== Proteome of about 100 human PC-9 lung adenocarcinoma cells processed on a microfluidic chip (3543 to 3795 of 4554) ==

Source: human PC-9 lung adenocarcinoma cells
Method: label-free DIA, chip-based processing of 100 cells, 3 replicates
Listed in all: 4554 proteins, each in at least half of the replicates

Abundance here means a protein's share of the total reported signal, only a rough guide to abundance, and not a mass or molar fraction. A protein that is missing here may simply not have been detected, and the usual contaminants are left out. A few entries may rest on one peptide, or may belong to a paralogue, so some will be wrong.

ADIRF Adipogenesis regulatory factor [Q15847]	17 ppm
QPCTL Glutaminyl-peptide cyclotransferase-like protein [Q9NXS2]	17 ppm
DDX31 ATP-dependent DNA helicase DDX31 [Q9H8H2]	17 ppm
CTPS2 CTP synthase 2 [Q9NRF8]	17 ppm
EXOC5 Exocyst complex component 5 [O00471]	17 ppm
CTSH Pro-cathepsin H [P09668]	17 ppm
DHX38 Pre-mRNA-splicing factor ATP-dependent RNA helicase PRP16 [Q92620]	17 ppm
WDFY1 WD repeat and FYVE domain-containing protein 1 [Q8IWB7]	17 ppm
ANAPC4 Anaphase-promoting complex subunit 4 [Q9UJX5]	17 ppm
MBD2 Methyl-CpG-binding domain protein 2 [Q9UBB5]	17 ppm
AIF1L Allograft inflammatory factor 1-like [Q9BQI0]	17 ppm
IRS2 Insulin receptor substrate 2 [Q9Y4H2]	17 ppm
AACS Acetoacetyl-CoA synthetase [Q86V21]	17 ppm
MED20 Mediator of RNA polymerase II transcription subunit 20 [Q9H944]	17 ppm
DCTD Deoxycytidylate deaminase [P32321]	17 ppm, found in 2 of 3
MED14 Mediator of RNA polymerase II transcription subunit 14 [O60244]	17 ppm
YTHDF1 YTH domain-containing family protein 1 [Q9BYJ9]	17 ppm, found in 2 of 3
ASAH1 Acid ceramidase [Q13510]	17 ppm
ATAD1 Outer mitochondrial transmembrane helix translocase [Q8NBU5]	17 ppm
TRMT1 tRNA (guanine(26)-N(2))-dimethyltransferase [Q9NXH9]	17 ppm
ESRP2 Epithelial splicing regulatory protein 2 [Q9H6T0]	17 ppm
FARS2 Phenylalanine--tRNA ligase, mitochondrial [O95363]	17 ppm
BSDC1 BSD domain-containing protein 1 [Q9NW68]	17 ppm
TSEN54 tRNA-splicing endonuclease subunit Sen54 [Q7Z6J9]	17 ppm
LRWD1 Leucine-rich repeat and WD repeat-containing protein 1 [Q9UFC0]	17 ppm
UBR7 Putative E3 ubiquitin-protein ligase UBR7 [Q8N806]	17 ppm
TMEM106B Transmembrane protein 106B [Q9NUM4]	17 ppm
GPR89A/GPR89B Golgi pH regulator A [B7ZAQ6]	17 ppm
VPS53 Vacuolar protein sorting-associated protein 53 homolog [Q5VIR6]	17 ppm
EHBP1 EH domain-binding protein 1 [Q8NDI1]	17 ppm
NIBAN1 Protein Niban 1 [Q9BZQ8]	17 ppm
EXOC1 Exocyst complex component 1 [Q9NV70]	17 ppm
PEX16 Peroxisomal membrane protein PEX16 [Q9Y5Y5]	17 ppm
MBNL1 Muscleblind-like protein 1 [Q9NR56]	17 ppm
OCLN Occludin [Q16625]	17 ppm
FTSJ1 tRNA (cytidine(32)/guanosine(34)-2'-O)-methyltransferase [Q9UET6]	17 ppm
USP19 Ubiquitin carboxyl-terminal hydrolase 19 [O94966]	17 ppm
ATG2A Autophagy-related protein 2 homolog A [Q2TAZ0]	17 ppm
TMEM30A Cell cycle control protein 50A [Q9NV96]	17 ppm
SLBP Histone RNA hairpin-binding protein [Q14493]	17 ppm, found in 2 of 3
PPP1R2/PPP1R2B Protein phosphatase inhibitor 2 [P41236]	17 ppm
CDK7 Cyclin-dependent kinase 7 [P50613]	17 ppm
MT-ATP6 ATP synthase F(0) complex subunit a [P00846]	17 ppm
PPT1 Palmitoyl-protein thioesterase 1 [P50897]	17 ppm
SDE2 Splicing regulator SDE2 [Q6IQ49]	17 ppm
FNBP1 Formin-binding protein 1 [Q96RU3]	17 ppm
DDX51 ATP-dependent RNA helicase DDX51 [Q8N8A6]	17 ppm
FLCN Folliculin [Q8NFG4]	17 ppm, found in 2 of 3
PPHLN1 Periphilin-1 [Q8NEY8]	17 ppm, found in 2 of 3
ARHGAP17 Rho GTPase-activating protein 17 [Q68EM7]	17 ppm
PI4K2A Phosphatidylinositol 4-kinase type 2-alpha [Q9BTU6]	17 ppm
PIGS GPI-anchor transamidase component PIGS [Q96S52]	17 ppm
CCDC22 Coiled-coil domain-containing protein 22 [O60826]	17 ppm
IKBKG NF-kappa-B essential modulator [Q9Y6K9]	17 ppm
FBXO3 F-box only protein 3 [Q9UK99]	17 ppm, found in 2 of 3
ARFGEF1 Brefeldin A-inhibited guanine nucleotide-exchange protein 1 [Q9Y6D6]	17 ppm
DHX57 Putative ATP-dependent RNA helicase DHX57 [Q6P158]	17 ppm
METTL16 RNA N(6)-adenosine-methyltransferase METTL16 [Q86W50]	17 ppm
SCD Stearoyl-CoA desaturase [O00767]	17 ppm
COX19 Cytochrome c oxidase assembly protein COX19 [Q49B96]	17 ppm
FAIM Fas apoptotic inhibitory molecule 1 [Q9NVQ4]	17 ppm
IGF2R Cation-independent mannose-6-phosphate receptor [P11717]	17 ppm
SLC33A1 Acetyl-coenzyme A transporter 1 [O00400]	17 ppm
AP1S1 AP-1 complex subunit sigma-1A [P61966]	17 ppm
FAM114A2 Protein FAM114A2 [Q9NRY5]	17 ppm
MTPN Myotrophin [P58546]	17 ppm
MID1 E3 ubiquitin-protein ligase Midline-1 [O15344]	17 ppm
ARMCX3 Armadillo repeat-containing X-linked protein 3 [Q9UH62]	17 ppm
GPR107 Protein GPR107 [Q5VW38]	17 ppm
STAU2 Double-stranded RNA-binding protein Staufen homolog 2 [Q9NUL3]	17 ppm
NDEL1 Nuclear distribution protein nudE-like 1 [Q9GZM8]	17 ppm
URB1 Nucleolar pre-ribosomal-associated protein 1 [O60287]	16 ppm
COMMD7 COMM domain-containing protein 7 [Q86VX2]	16 ppm
TIMM23/TIMM23B Mitochondrial import inner membrane translocase subunit Tim23 [O14925]	16 ppm
GCFC2 Intron Large complex component GCFC2 [P16383]	16 ppm
CTU1 Cytoplasmic tRNA 2-thiolation protein 1 [Q7Z7A3]	16 ppm
SLU7 Pre-mRNA-splicing factor SLU7 [O95391]	16 ppm
PRIM2 DNA primase large subunit [P49643]	16 ppm
NME7 Nucleoside diphosphate kinase homolog 7 [Q9Y5B8]	16 ppm
IPO11 Importin-11 [Q9UI26]	16 ppm
ZC3H7A Zinc finger CCCH domain-containing protein 7A [Q8IWR0]	16 ppm
SNX15 Sorting nexin-15 [Q9NRS6]	16 ppm
MITD1 MIT domain-containing protein 1 [Q8WV92]	16 ppm
RANBP9 Ran-binding protein 9 [Q96S59]	16 ppm
CEMIP2 Cell surface hyaluronidase CEMIP2 [Q9UHN6]	16 ppm
WDR89 WD repeat-containing protein 89 [Q96FK6]	16 ppm
SRP19 Signal recognition particle 19 kDa protein [P09132]	16 ppm
TRRAP Transformation/transcription domain-associated protein [Q9Y4A5]	16 ppm
PRNP Major prion protein [P04156]	16 ppm
PLEK2 Pleckstrin-2 [Q9NYT0]	16 ppm
OAS3 2'-5'-oligoadenylate synthase 3 [Q9Y6K5]	16 ppm
GAA Lysosomal alpha-glucosidase [P10253]	16 ppm
FAM83G Protein FAM83G [A6ND36]	16 ppm
MAPKAPK2 MAP kinase-activated protein kinase 2 [P49137]	16 ppm
EXOC2 Exocyst complex component 2 [Q96KP1]	16 ppm
MRTFB Myocardin-related transcription factor B [Q9ULH7]	16 ppm
TRAPPC2L Trafficking protein particle complex subunit 2-like protein [Q9UL33]	16 ppm
WWTR1 WW domain-containing transcription regulator protein 1 [Q9GZV5]	16 ppm
METTL3 N(6)-adenosine-methyltransferase catalytic subunit METTL3 [Q86U44]	16 ppm
PSEN1 Presenilin-1 [P49768]	16 ppm
ILK Scaffold protein ILK [Q13418]	16 ppm
KDM5C Lysine-specific demethylase 5C [P41229]	16 ppm
CHTOP Chromatin target of PRMT1 protein [Q9Y3Y2]	16 ppm
FGD3 FYVE, RhoGEF and PH domain-containing protein 3 [Q5JSP0]	16 ppm, found in 2 of 3
LEMD3 Inner nuclear membrane protein Man1 [Q9Y2U8]	16 ppm
HAUS8 HAUS augmin-like complex subunit 8 [Q9BT25]	16 ppm
CWC15 Spliceosome-associated protein CWC15 homolog [Q9P013]	16 ppm
METAP1 Methionine aminopeptidase 1 [P53582]	16 ppm
ST3GAL1 CMP-N-acetylneuraminate-beta-galactosamide-alpha-2,3-sialyltransferase 1 [Q11201]	16 ppm
GTF2H2/GTF2H2C General transcription factor IIH subunit 2 [Q13888]	16 ppm
CBX8 Chromobox protein homolog 8 [Q9HC52]	16 ppm
AFF4 AF4/FMR2 family member 4 [Q9UHB7]	16 ppm
STON2 Stonin-2 [Q8WXE9]	16 ppm
SMIM12 Small integral membrane protein 12 [Q96EX1]	16 ppm
SH2D3A SH2 domain-containing protein 3A [Q9BRG2]	16 ppm
ENDOG Endonuclease G, mitochondrial [Q14249]	16 ppm, found in 2 of 3
ITGAV Integrin alpha-V [P06756]	16 ppm
TARBP1 tRNA (guanosine(18)-2'-O)-methyltransferase TARBP1 [Q13395]	16 ppm
FBXW11/BTRC F-box/WD repeat-containing protein 11 [Q9UKB1]	16 ppm
ORC4 Origin recognition complex subunit 4 [O43929]	16 ppm
MON2 Protein MON2 homolog [Q7Z3U7]	16 ppm
MED1 Mediator of RNA polymerase II transcription subunit 1 [Q15648]	16 ppm
LRATD2 Protein LRATD2 [Q96KN1]	16 ppm
ANK3 Ankyrin-3 [Q12955]	16 ppm
GALNT3 Polypeptide N-acetylgalactosaminyltransferase 3 [Q14435]	16 ppm
MED15 Mediator of RNA polymerase II transcription subunit 15 [Q96RN5]	16 ppm
RASAL2 Ras GTPase-activating protein nGAP [Q9UJF2]	16 ppm
LYPLA2 Acyl-protein thioesterase 2 [O95372]	16 ppm
GPATCH8 G patch domain-containing protein 8 [Q9UKJ3]	16 ppm
FBXO38 F-box only protein 38 [Q6PIJ6]	16 ppm
RIPK2 Receptor-interacting serine/threonine-protein kinase 2 [O43353]	16 ppm
HIP1R Huntingtin-interacting protein 1-related protein [O75146]	16 ppm
GPT2 Alanine aminotransferase 2 [Q8TD30]	16 ppm
CDH2 Cadherin-2 [P19022]	16 ppm
NUCB2 Nucleobindin-2 [P80303]	16 ppm
FGFR1OP2 FGFR1 oncogene partner 2 [Q9NVK5]	16 ppm
MMAB Corrinoid adenosyltransferase MMAB [Q96EY8]	16 ppm
LSS Lanosterol synthase [P48449]	16 ppm
CPS1 Carbamoyl-phosphate synthase [ammonia], mitochondrial [P31327]	16 ppm
AGL Glycogen debranching enzyme [P35573]	16 ppm
RPP40 Ribonuclease P protein subunit p40 [O75818]	16 ppm
SIL1 Nucleotide exchange factor SIL1 [Q9H173]	16 ppm
MAPKAPK3 MAP kinase-activated protein kinase 3 [Q16644]	16 ppm
LRRC1 Leucine-rich repeat-containing protein 1 [Q9BTT6]	16 ppm
MLH1 DNA mismatch repair protein Mlh1 [P40692]	16 ppm
KIAA0319L Dyslexia-associated protein KIAA0319-like protein [Q8IZA0]	16 ppm
ENPP7/ENPP4 Ectonucleotide pyrophosphatase/phosphodiesterase family member 7 [Q6UWV6]	16 ppm
DYNLT1 Dynein light chain Tctex-type 1 [P63172]	16 ppm
DHODH Dihydroorotate dehydrogenase (quinone), mitochondrial [Q02127]	16 ppm
ABCC2 ATP-binding cassette sub-family C member 2 [Q92887]	16 ppm
DIP2B Disco-interacting protein 2 homolog B [Q9P265]	16 ppm
BCS1L Mitochondrial chaperone BCS1 [Q9Y276]	16 ppm
ZNF687 Zinc finger protein 687 [Q8N1G0]	16 ppm
PIP4K2A/PIP4K2B Phosphatidylinositol 5-phosphate 4-kinase type-2 alpha [P48426]	16 ppm
PHKB Phosphorylase b kinase regulatory subunit beta [Q93100]	16 ppm
ABCB7 Iron-sulfur clusters transporter ABCB7, mitochondrial [O75027]	16 ppm
CPT2 Carnitine O-palmitoyltransferase 2, mitochondrial [P23786]	15 ppm
TMEM128 Transmembrane protein 128 [Q5BJH2]	15 ppm, found in 2 of 3
DOHH Deoxyhypusine hydroxylase [Q9BU89]	15 ppm
ZMYM3 Zinc finger MYM-type protein 3 [Q14202]	15 ppm
MSH5 MutS protein homolog 5 [O43196]	15 ppm
RIPK1 Receptor-interacting serine/threonine-protein kinase 1 [Q13546]	15 ppm
TAF9 Transcription initiation factor TFIID subunit 9 [Q16594]	15 ppm
TSC22D4 TSC22 domain family protein 4 [Q9Y3Q8]	15 ppm
RTKN Rhotekin [Q9BST9]	15 ppm, found in 2 of 3
CHAMP1 Chromosome alignment-maintaining phosphoprotein 1 [Q96JM3]	15 ppm
KYAT3 Kynurenine--oxoglutarate transaminase 3 [Q6YP21]	15 ppm
SPAST Spastin [Q9UBP0]	15 ppm
DHX37 Probable ATP-dependent RNA helicase DHX37 [Q8IY37]	15 ppm
EXOC8 Exocyst complex component 8 [Q8IYI6]	15 ppm
MPI Mannose-6-phosphate isomerase [P34949]	15 ppm
NES Nestin [P48681]	15 ppm
HELLS Lymphoid-specific helicase [Q9NRZ9]	15 ppm
ZFAND1 AN1-type zinc finger protein 1 [Q8TCF1]	15 ppm
RHOT1 Mitochondrial Rho GTPase 1 [Q8IXI2]	15 ppm
DAXX Death domain-associated protein 6 [Q9UER7]	15 ppm
ANXA8 Annexin A8 [P13928]	15 ppm
GJB3 Gap junction beta-3 protein [O75712]	15 ppm
B3GNT3 N-acetyllactosaminide beta-1,3-N-acetylglucosaminyltransferase 3 [Q9Y2A9]	15 ppm
PPAN Suppressor of SWI4 1 homolog [Q9NQ55]	15 ppm
P4HA2 Prolyl 4-hydroxylase subunit alpha-2 [O15460]	15 ppm
SNX17 Sorting nexin-17 [Q15036]	15 ppm
USP28 Ubiquitin carboxyl-terminal hydrolase 28 [Q96RU2]	15 ppm
TBC1D10B TBC1 domain family member 10B [Q4KMP7]	15 ppm
RPTOR Regulatory-associated protein of mTOR [Q8N122]	15 ppm
CTSL Procathepsin L [P07711]	15 ppm
UXS1 UDP-glucuronic acid decarboxylase 1 [Q8NBZ7]	15 ppm
PREB Guanine nucleotide-exchange factor SEC12 [Q9HCU5]	15 ppm
SYNE2 Nesprin-2 [Q8WXH0]	15 ppm
P3H2 Prolyl 3-hydroxylase 2 [Q8IVL5]	15 ppm
FGD4 FYVE, RhoGEF and PH domain-containing protein 4 [Q96M96]	15 ppm
USP3 Ubiquitin carboxyl-terminal hydrolase 3 [Q9Y6I4]	15 ppm
DLG5 Disks large homolog 5 [Q8TDM6]	15 ppm
GNA13 Guanine nucleotide-binding protein subunit alpha-13 [Q14344]	15 ppm
TRAF2 TNF receptor-associated factor 2 [Q12933]	15 ppm
TAP1 Antigen peptide transporter 1 [Q03518]	15 ppm
DAG1 Dystroglycan 1 [Q14118]	15 ppm
MAPK7 Mitogen-activated protein kinase 7 [Q13164]	15 ppm
SRFBP1 Serum response factor-binding protein 1 [Q8NEF9]	15 ppm
LTN1 E3 ubiquitin-protein ligase listerin [O94822]	15 ppm
EPN2 Epsin-2 [O95208]	15 ppm
BORCS5 BLOC-1-related complex subunit 5 [Q969J3]	15 ppm
RAD51C DNA repair protein RAD51 homolog 3 [O43502]	15 ppm
RBBP6 E3 ubiquitin-protein ligase RBBP6 [Q7Z6E9]	15 ppm
MICU2 Calcium uptake protein 2, mitochondrial [Q8IYU8]	15 ppm
CSRP2 Cysteine and glycine-rich protein 2 [Q16527]	15 ppm
GALK1 Galactokinase [P51570]	15 ppm, found in 2 of 3
HECTD1 E3 ubiquitin-protein ligase HECTD1 [Q9ULT8]	15 ppm
SMARCC2 SWI/SNF complex subunit SMARCC2 [Q8TAQ2]	15 ppm
POLR1E DNA-directed RNA polymerase I subunit RPA49 [Q9GZS1]	15 ppm
INTS1 Integrator complex subunit 1 [Q8N201]	15 ppm
TUBA1A Tubulin alpha-1A chain [Q71U36]	15 ppm, found in 2 of 3
NDUFAF2 NADH dehydrogenase [ubiquinone] 1 alpha subcomplex assembly factor 2 [Q8N183]	15 ppm
CARD19 Caspase recruitment domain-containing protein 19 [Q96LW7]	15 ppm
RAB13 Ras-related protein Rab-13 [P51153]	15 ppm
TAX1BP1 Tax1-binding protein 1 [Q86VP1]	15 ppm
TMEM87A Transmembrane protein 87A [Q8NBN3]	15 ppm
RPP25 Ribonuclease P protein subunit p25 [Q9BUL9]	15 ppm
GET4 Golgi to ER traffic protein 4 homolog [Q7L5D6]	15 ppm
FOCAD Focadhesin [Q5VW36]	15 ppm
TGFBI Transforming growth factor-beta-induced protein ig-h3 [Q15582]	15 ppm
PTER N-acetyltaurine hydrolase [Q96BW5]	15 ppm
GCA Grancalcin [P28676]	15 ppm
UBXN6 UBX domain-containing protein 6 [Q9BZV1]	15 ppm
JUND Transcription factor JunD [P17535]	15 ppm
AKAP13 A-kinase anchor protein 13 [Q12802]	15 ppm
CDC45 Cell division control protein 45 homolog [O75419]	15 ppm, found in 2 of 3
RBMX2 RNA-binding motif protein, X-linked 2 [Q9Y388]	15 ppm
MECP2 Methyl-CpG-binding protein 2 [P51608]	15 ppm
SNAP29 Synaptosomal-associated protein 29 [O95721]	15 ppm
NMNAT1 Nicotinamide/nicotinic acid mononucleotide adenylyltransferase 1 [Q9HAN9]	15 ppm
MARCKSL1 MARCKS-related protein [P49006]	15 ppm
KIF21A Kinesin-like protein KIF21A [Q7Z4S6]	15 ppm
VARS2 Valine--tRNA ligase, mitochondrial [Q5ST30]	15 ppm
XRCC4 DNA repair protein XRCC4 [Q13426]	15 ppm
LIG4 DNA ligase 4 [P49917]	15 ppm
PARVA Alpha-parvin [Q9NVD7]	15 ppm
AURKB Aurora kinase B [Q96GD4]	14 ppm
WDR13 WD repeat-containing protein 13 [Q9H1Z4]	14 ppm
VPS37C Vacuolar protein sorting-associated protein 37C [A5D8V6]	14 ppm
KLC3 Kinesin light chain 3 [Q6P597]	14 ppm
ACSS2 Acetyl-coenzyme A synthetase, cytoplasmic [Q9NR19]	14 ppm
MB Myoglobin [P02144]	14 ppm, found in 2 of 3
THOC3 THO complex subunit 3 [Q96J01]	14 ppm
CFAP298 Cilia- and flagella-associated protein 298 [P57076]	14 ppm
NUDT16 U8 snoRNA-decapping enzyme [Q96DE0]	14 ppm
LRCH3 DISP complex protein LRCH3 [Q96II8]	14 ppm
CHMP7 Charged multivesicular body protein 7 [Q8WUX9]	14 ppm
ZMAT2 Zinc finger matrin-type protein 2 [Q96NC0]	14 ppm
TNPO3 Transportin-3 [Q9Y5L0]	14 ppm
KNTC1 Kinetochore-associated protein 1 [P50748]	14 ppm
RRAGC/RRAGD Ras-related GTP-binding protein C [Q9HB90]	14 ppm
CDCA3 Cell division cycle-associated protein 3 [Q99618]	14 ppm